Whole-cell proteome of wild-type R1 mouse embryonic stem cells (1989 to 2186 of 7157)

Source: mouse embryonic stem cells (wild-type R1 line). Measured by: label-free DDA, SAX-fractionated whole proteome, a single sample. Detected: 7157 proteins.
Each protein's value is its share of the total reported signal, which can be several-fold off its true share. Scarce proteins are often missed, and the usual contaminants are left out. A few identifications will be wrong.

1989. Akr7a2 (Aflatoxin B1 aldehyde reductase member 2) [Q8CG76] [65 ppm]
1990. Polr1c (DNA-directed RNA polymerases I and III subunit RPAC1) [P52432] [65 ppm]
1991. Cdc40 (Pre-mRNA-processing factor 17) [Q9DC48] [65 ppm]
1992. Ddx49 (Probable ATP-dependent RNA helicase DDX49) [Q4FZF3] [65 ppm]
1993. Rbpms2 (RNA-binding protein with multiple splicing 2) [Q8VC52] [65 ppm]
1994. Eif4a2 (Eukaryotic initiation factor 4A-II) [P10630] [65 ppm]
1995. Map4k4 (Mitogen-activated protein kinase kinase kinase kinase 4) [P97820] [65 ppm]
1996. Pdxdc1 (Pyridoxal-dependent decarboxylase domain-containing protein 1) [Q99K01] [65 ppm]
1997. Skic2 (Superkiller complex protein 2) [Q6NZR5] [65 ppm]
1998. Faf2 (FAS-associated factor 2) [Q3TDN2] [65 ppm]
1999. Smg1 (Serine/threonine-protein kinase SMG1) [Q8BKX6] [65 ppm]
2000. Ublcp1 (Ubiquitin-like domain-containing CTD phosphatase 1) [Q8BGR9] [64 ppm]
2001. Cc2d1b (Coiled-coil and C2 domain-containing protein 1B) [Q8BRN9] [64 ppm]
2002. Hk1 (Hexokinase-1) [P17710] [64 ppm]
2003. Ufl1 (E3 UFM1-protein ligase 1) [Q8CCJ3] [64 ppm]
2004. Hbs1l (HBS1-like protein) [Q69ZS7] [64 ppm]
2005. Armt1 (Damage-control phosphatase ARMT1) [A6H630] [64 ppm]
2006. Atl2 (Atlastin-2) [Q6PA06] [64 ppm]
2007. Prp4k (Serine/threonine-protein kinase PRP4 homolog) [Q61136] [64 ppm]
2008. Rabgap1 (Rab GTPase-activating protein 1) [A2AWA9] [64 ppm]
2009. Iqgap2 (IQ motif containing GTPase activating protein 2) [B9EKK3] [64 ppm]
2010. Lancl2 (LanC-like protein 2) [Q9JJK2] [64 ppm]
2011. Ppil4 (Peptidyl-prolyl cis-trans isomerase-like 4) [Q9CXG3] [64 ppm]
2012. Ints6 (Integrator complex subunit 6) [Q6PCM2] [64 ppm]
2013. Ndc1 (Nucleoporin NDC1) [Q8VCB1] [64 ppm]
2014. Fah (Fumarylacetoacetase) [P35505] [64 ppm]
2015. Vps26b (Vacuolar protein sorting-associated protein 26B) [Q8C0E2] [64 ppm]
2016. Polr2d (DNA-directed RNA polymerase II subunit RPB4) [Q9D7M8] [64 ppm]
2017. Lmna (Prelamin-A/C) [P48678] [64 ppm]
2018. Npl (N-acetylneuraminate lyase) [Q9DCJ9] [64 ppm]
2019. Gnl1 (Guanine nucleotide-binding protein-like 1) [P36916] [64 ppm]
2020. Pdlim5 (PDZ and LIM domain protein 5) [Q8CI51] [64 ppm]
2021. Spc24 (Kinetochore protein Spc24) [Q9D083] [64 ppm]
2022. Degs1 (Sphingolipid delta(4)-desaturase DES1) [O09005] [64 ppm]
2023. Ap2s1 (AP-2 complex subunit sigma) [P62743] [64 ppm]
2024. Wtap (Pre-mRNA-splicing regulator WTAP) [Q9ER69] [64 ppm]
2025. Timm8a1 (Mitochondrial import inner membrane translocase subunit Tim8 A) [Q9WVA2] [64 ppm]
2026. Rprd1b (Regulation of nuclear pre-mRNA domain-containing protein 1B) [Q9CSU0] [64 ppm]
2027. Trappc11 (Trafficking protein particle complex subunit 11) [B2RXC1] [64 ppm]
2028. Psme3ip1 (PSME3-interacting protein) [Q91WE2] [63 ppm]
2029. Saal1 (Protein SAAL1) [Q9D2C2] [63 ppm]
2030. Pik3r4 (Phosphoinositide 3-kinase regulatory subunit 4) [Q8VD65] [63 ppm]
2031. Slirp (SRA stem-loop-interacting RNA-binding protein, mitochondrial) [Q9D8T7] [63 ppm]
2032. Utrn (Utrophin) [E9Q6R7] [63 ppm]
2033. Aurka (Aurora kinase A) [P97477] [63 ppm]
2034. Gatd3 (Glutamine amidotransferase-like class 1 domain-containing protein 3, mitochondrial) [Q9D172] [63 ppm]
2035. Dnajc11 (DnaJ homolog subfamily C member 11) [Q5U458] [63 ppm]
2036. Chd8 (Chromodomain-helicase-DNA-binding protein 8) [Q09XV5] [63 ppm]
2037. Luc7l2 (Putative RNA-binding protein Luc7-like 2) [Q7TNC4] [62 ppm]
2038. Ctnna2 (Catenin alpha-2) [Q61301] [62 ppm]
2039. Poldip3 (Polymerase delta-interacting protein 3) [Q8BG81] [62 ppm]
2040. Mrps5 (Small ribosomal subunit protein uS5m) [Q99N87] [62 ppm]
2041. Ctc1 (CST complex subunit CTC1) [Q5SUQ9] [62 ppm]
2042. Coil (Coilin) [Q5SU73] [62 ppm]
2043. Mcam (Cell surface glycoprotein MUC18) [Q8R2Y2] [62 ppm]
2044. Map1lc3b (Microtubule-associated protein 1 light chain 3 beta) [Q9CQV6] [62 ppm]
2045. Anapc4 (Anaphase-promoting complex subunit 4) [Q91W96] [62 ppm]
2046. Tmed7 (Transmembrane emp24 domain-containing protein 7) [E9Q7G1] [62 ppm]
2047. Trmt6 (tRNA (adenine(58)-N(1))-methyltransferase non-catalytic subunit TRM6) [Q8CE96] [62 ppm]
2048. Ctbp1 (C-terminal-binding protein 1) [O88712] [62 ppm]
2049. Rrn3 (RNA polymerase I-specific transcription initiation factor RRN3) [B2RS91] [62 ppm]
2050. Dbr1 (Lariat debranching enzyme) [Q923B1] [62 ppm]
2051. Eci1 (Enoyl-CoA delta isomerase 1, mitochondrial) [P42125] [62 ppm]
2052. Bsg (Basigin) [P18572] [62 ppm]
2053. Uri1 (Unconventional prefoldin RPB5 interactor) [Q3TLD5] [62 ppm]
2054. Ncbp2 (Nuclear cap-binding protein subunit 2) [Q9CQ49] [61 ppm]
2055. Atp5mg (ATP synthase F(0) complex subunit g, mitochondrial) [Q9CPQ8] [61 ppm]
2056. Isoc1 (Isochorismatase domain-containing protein 1) [Q91V64] [61 ppm]
2057. Hdac6 (Protein deacetylase HDAC6) [Q9Z2V5] [61 ppm]
2058. Gfpt1 (Glutamine--fructose-6-phosphate aminotransferase [isomerizing] 1) [P47856] [61 ppm]
2059. Akap1 (A-kinase anchor protein 1, mitochondrial) [O08715] [61 ppm]
2060. Mtmr9 (Myotubularin-related protein 9) [Q9Z2D0] [61 ppm]
2061. Kat6b (Histone acetyltransferase KAT6B) [Q8BRB7] [61 ppm]
2062. Pgm3 (Phosphoacetylglucosamine mutase) [Q9CYR6] [61 ppm]
2063. Exoc1 (Exocyst complex component 1) [Q8R3S6] [61 ppm]
2064. Exosc8 (Exosome complex component RRP43) [Q9D753] [61 ppm]
2065. Palm3 (Paralemmin-3) [A2TJV2] [61 ppm]
2066. Cnot3 (CCR4-NOT transcription complex subunit 3) [Q8K0V4] [61 ppm]
2067. Abt1 (Activator of basal transcription 1) [Q9QYL7] [61 ppm]
2068. Csnk1d (Casein kinase I isoform delta) [Q9DC28] [61 ppm]
2069. Rbm34 (RNA-binding protein 34) [Q8C5L7] [61 ppm]
2070. Mlec (Malectin) [Q6ZQI3] [61 ppm]
2071. Setdb1 (Histone-lysine N-methyltransferase SETDB1) [O88974] [61 ppm]
2072. Nipbl (Nipped-B-like protein) [Q6KCD5] [61 ppm]
2073. Ube2z (Ubiquitin-conjugating enzyme E2 Z) [Q3UE37] [61 ppm]
2074. Kifc5b (Kinesin-like protein) [E9PUA5] [61 ppm]
2075. Gemin6 (Gem-associated protein 6) [Q9CX53] [61 ppm]
2076. Tma7 (Translation machinery-associated protein 7) [Q8K003] [61 ppm]
2077. Fbxo2 (F-box only protein 2) [Q80UW2] [61 ppm]
2078. Ndufb10 (NADH dehydrogenase [ubiquinone] 1 beta subcomplex subunit 10) [Q9DCS9] [61 ppm]
2079. Phf6 (PHD finger protein 6) [Q9D4J7] [60 ppm]
2080. Hexb (Beta-hexosaminidase subunit beta) [P20060] [60 ppm]
2081. Pole2 (DNA polymerase epsilon subunit 2) [O54956] [60 ppm]
2082. Eif1ad (Probable RNA-binding protein EIF1AD) [Q3THJ3] [60 ppm]
2083. Zscan10 (Zinc finger and SCAN domain-containing protein 10) [Q3URR7] [60 ppm]
2084. Cnot11 (CCR4-NOT transcription complex subunit 11) [Q9CWN7] [60 ppm]
2085. Abi1 (Abl interactor 1) [Q8CBW3] [60 ppm]
2086. Champ1 (Chromosome alignment-maintaining phosphoprotein 1) [Q8K327] [60 ppm]
2087. Bptf (Bromodomain PHD finger transcription factor) [E9Q6A7] [60 ppm]
2088. Tpmt (Thiopurine S-methyltransferase) [O55060] [60 ppm]
2089. Atad1 (Outer mitochondrial transmembrane helix translocase) [Q9D5T0] [60 ppm]
2090. Stt3b (Dolichyl-diphosphooligosaccharide--protein glycosyltransferase subunit STT3B) [Q3TDQ1] [60 ppm]
2091. Txndc12 (Thioredoxin domain-containing protein 12) [Q9CQU0] [60 ppm]
2092. Trappc8 (TPPC8 first Ig-like domain-containing protein) [Q8BJI6] [60 ppm]
2093. Txnip (Thioredoxin-interacting protein) [Q8BG60] [60 ppm]
2094. Pex5 (Peroxisomal targeting signal 1 receptor) [O09012] [60 ppm]
2095. Ltv1 (Protein LTV1 homolog) [Q6NSQ7] [60 ppm]
2096. Zwint (Outer kinetochore KNL1 complex subunit ZWINT) [Q9CQU5] [60 ppm]
2097. Igbp1 (Immunoglobulin-binding protein 1) [Q61249] [60 ppm]
2098. Dynlrb1 (Dynein light chain roadblock-type 1) [P62627] [60 ppm]
2099. Ppfibp1 (Liprin-beta-1) [Q8C8U0] [59 ppm]
2100. Ubl4a (Ubiquitin-like protein 4A) [P21126] [59 ppm]
2101. Hibch (3-hydroxyisobutyryl-CoA hydrolase, mitochondrial) [Q8QZS1] [59 ppm]
2102. Pcnt (Pericentrin) [P48725] [59 ppm]
2103. Fam98b (Protein FAM98B) [Q80VD1] [59 ppm]
2104. Nop10 (H/ACA ribonucleoprotein complex subunit 3) [Q9CQS2] [59 ppm]
2105. Znf598 (E3 ubiquitin-protein ligase ZNF598) [Q80YR4] [59 ppm]
2106. Mkln1 (Muskelin) [O89050] [59 ppm]
2107. Jmjd1c (Probable JmjC domain-containing histone demethylation protein 2C) [Q69ZK6] [59 ppm]
2108. Npc2 (NPC intracellular cholesterol transporter 2) [Q9Z0J0] [59 ppm]
2109. Lsm8 (U6 snRNA-associated Sm-like protein LSm8) [Q6ZWM4] [59 ppm]
2110. Exosc9 (Exosome complex component RRP45) [Q9JHI7] [59 ppm]
2111. Erp44 (Endoplasmic reticulum resident protein 44) [Q9D1Q6] [59 ppm]
2112. Capn1 (Calpain-1 catalytic subunit) [O35350] [59 ppm]
2113. Arl6 (ADP-ribosylation factor-like protein 6) [O88848] [59 ppm]
2114. Ptpn2 (Tyrosine-protein phosphatase non-receptor type 2) [Q06180] [59 ppm]
2115. Tmed2 (Transmembrane emp24 domain-containing protein 2) [Q9R0Q3] [59 ppm]
2116. Haus6 (HAUS augmin-like complex, subunit 6) [Q6NV99] [59 ppm]
2117. Snx6 (Sorting nexin-6) [Q6P8X1] [59 ppm]
2118. Sec24b (SEC24 homolog B, COPII coat complex component) [Q80ZX0] [59 ppm]
2119. Rai14 (Ankycorbin) [Q9EP71] [59 ppm]
2120. Pdcd4 (Programmed cell death protein 4) [Q61823] [58 ppm]
2121. Ctsb (Cathepsin B) [P10605] [58 ppm]
2122. Rab5c (Ras-related protein Rab-5C) [P35278] [58 ppm]
2123. Wdr6 (tRNA (34-2'-O)-methyltransferase regulator WDR6) [Q99ME2] [58 ppm]
2124. Parp2 (Poly [ADP-ribose] polymerase 2) [O88554] [58 ppm]
2125. Pask (PAS domain-containing serine/threonine-protein kinase) [Q8CEE6] [58 ppm]
2126. Ufd1 (Ubiquitin recognition factor in ER-associated degradation protein 1) [P70362] [58 ppm]
2127. Stk38 (Serine/threonine-protein kinase 38) [Q91VJ4] [58 ppm]
2128. Mrpl46 (Large ribosomal subunit protein mL46) [Q9EQI8] [58 ppm]
2129. Polr2h (DNA-directed RNA polymerases I, II, and III subunit RPABC3) [Q923G2] [58 ppm]
2130. Tmod3 (Tropomodulin-3) [Q9JHJ0] [58 ppm]
2131. Arl1 (ADP-ribosylation factor-like protein 1) [P61211] [58 ppm]
2132. Ppp1r10 (Serine/threonine-protein phosphatase 1 regulatory subunit 10) [Q80W00] [58 ppm]
2133. Tmem214 (Transmembrane protein 214) [Q8BM55] [58 ppm]
2134. Mpst (3-mercaptopyruvate sulfurtransferase) [Q99J99] [58 ppm]
2135. Dhx37 (DEAH (Asp-Glu-Ala-His) box polypeptide 37) [Q6NZL1] [58 ppm]
2136. Afg3l2 (Mitochondrial inner membrane m-AAA protease component AFG3L2) [Q8JZQ2] [58 ppm]
2137. Chchd4 (Mitochondrial intermembrane space import and assembly protein 40) [Q8VEA4] [58 ppm]
2138. Phax (Phosphorylated adapter RNA export protein) [Q9JJT9] [58 ppm]
2139. Fcsk (L-fucose kinase) [Q7TMC8] [58 ppm]
2140. Zdbf2 (DBF4-type zinc finger-containing protein 2 homolog) [Q5SS00] [57 ppm]
2141. Flii (Protein flightless-1 homolog) [Q9JJ28] [57 ppm]
2142. Cdk9 (Cyclin-dependent kinase 9) [Q99J95] [57 ppm]
2143. Spryd4 (SPRY domain-containing protein 4) [Q91WK1] [57 ppm]
2144. Psrc1 (Proline/serine-rich coiled-coil protein 1) [Q9D0P7] [57 ppm]
2145. Cmas (N-acylneuraminate cytidylyltransferase) [Q99KK2] [57 ppm]
2146. Rad18 (E3 ubiquitin-protein ligase RAD18) [Q9QXK2] [57 ppm]
2147. Usp19 (Ubiquitin carboxyl-terminal hydrolase 19) [Q3UJD6] [57 ppm]
2148. Anapc2 (Anaphase-promoting complex subunit 2) [Q8BZQ7] [57 ppm]
2149. Anpep (Aminopeptidase N) [P97449] [57 ppm]
2150. Acsl4 (Long-chain-fatty-acid--CoA ligase 4) [Q9QUJ7] [57 ppm]
2151. Nom1 (Nucleolar MIF4G domain-containing protein 1) [Q3UFM5] [57 ppm]
2152. Ppp1cb (Serine/threonine-protein phosphatase PP1-beta catalytic subunit) [P62141] [57 ppm]
2153. Prrc2a (Protein PRRC2A) [Q7TSC1] [57 ppm]
2154. Tarbp1 (tRNA (guanosine(18)-2'-O)-methyltransferase TARBP1) [E9Q368] [57 ppm]
2155. Fhl1 (Four and a half LIM domains protein 1) [P97447] [57 ppm]
2156. Ttf2 (Transcription termination factor 2) [Q5NC05] [57 ppm]
2157. Mrpl12 (Large ribosomal subunit protein bL12m) [Q9DB15] [56 ppm]
2158. Efl1 (Elongation factor-like GTPase 1) [Q8C0D5] [56 ppm]
2159. Plekha7 (Pleckstrin homology domain containing, family A member 7) [A0A0U1RPA0] [56 ppm]
2160. Nfu1 (NFU1 iron-sulfur cluster scaffold homolog, mitochondrial) [Q9QZ23] [56 ppm]
2161. Vps25 (Vacuolar protein-sorting-associated protein 25) [Q9CQ80] [56 ppm]
2162. Aasdhppt (L-aminoadipate-semialdehyde dehydrogenase-phosphopantetheinyl transferase) [Q9CQF6] [56 ppm]
2163. Agfg1 (Arf-GAP domain and FG repeat-containing protein 1) [Q8K2K6] [56 ppm]
2164. Trmt10c (tRNA methyltransferase 10 homolog C) [Q3UFY8] [56 ppm]
2165. Nudcd3 (NudC domain-containing protein 3) [Q8R1N4] [56 ppm]
2166. Ttc1 (Tetratricopeptide repeat protein 1) [Q91Z38] [56 ppm]
2167. Exoc2 (Exocyst complex component 2) [Q9D4H1] [56 ppm]
2168. Rpusd2 (Pseudouridylate synthase RPUSD2) [Q149F1] [56 ppm]
2169. Supv3l1 (ATP-dependent RNA helicase SUPV3L1, mitochondrial) [Q80YD1] [56 ppm]
2170. Mrps22 (Small ribosomal subunit protein mS22) [Q9CXW2] [56 ppm]
2171. Mrps17 (Small ribosomal subunit protein uS17m) [Q9CQE3] [56 ppm]
2172. Mettl3 (N(6)-adenosine-methyltransferase catalytic subunit METTL3) [Q8C3P7] [56 ppm]
2173. Hdhd5 (Haloacid dehalogenase-like hydrolase domain-containing 5) [Q91WM2] [56 ppm]
2174. Cryzl1 (Quinone oxidoreductase-like protein 1) [Q921W4] [56 ppm]
2175. Lamp1 (Lysosome-associated membrane glycoprotein 1) [P11438] [56 ppm]
2176. Ndc80 (Kinetochore protein NDC80 homolog) [Q9D0F1] [56 ppm]
2177. Stmn2 (Stathmin-2) [P55821] [56 ppm]
2178. Ergic1 (Endoplasmic reticulum-Golgi intermediate compartment protein 1) [Q9DC16] [55 ppm]
2179. Zmpste24 (CAAX prenyl protease 1 homolog) [Q80W54] [55 ppm]
2180. Zmynd8 (Protein kinase C binding protein 1) [Q80Y82] [55 ppm]
2181. Cul4a (Cullin-4A) [Q3TCH7] [55 ppm]
2182. Apobec3 (DNA dC->dU-editing enzyme APOBEC-3) [Q99J72] [55 ppm]
2183. Vps50 (Syndetin) [Q8CI71] [55 ppm]
2184. Parn (Poly(A)-specific ribonuclease PARN) [Q8VDG3] [55 ppm]
2185. Gnl3l (Guanine nucleotide-binding protein-like 3-like protein) [Q6PGG6] [55 ppm]
2186. Rnf17 (RING finger protein 17) [Q99MV7] [55 ppm]